Title: Staphylococcus aureus SAUSA300_0283, Type VII secretion system protein EssC [A0A0H2XEV3]

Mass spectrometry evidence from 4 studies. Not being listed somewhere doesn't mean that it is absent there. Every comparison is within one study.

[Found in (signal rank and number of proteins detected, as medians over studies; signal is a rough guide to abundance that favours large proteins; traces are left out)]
• cultured cells	#720 of 1500 (3 studies, 700 to 720)

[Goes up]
• Staphylococcus aureus USA300 JE2 cultures in BHI broth | cefazolin (16 µg/mL) vs untreated | 2.5-fold (n=3)

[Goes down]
• Staphylococcus aureus USA300 Lac (JE2) cells | 6 µM L15 (5 h) vs DMSO | 1.5-fold (n=4)
• cells of Staphylococcus aureus USA300 LAC grown in TSB | 16 h vs 3 h of growth | 1.7-fold (n=4)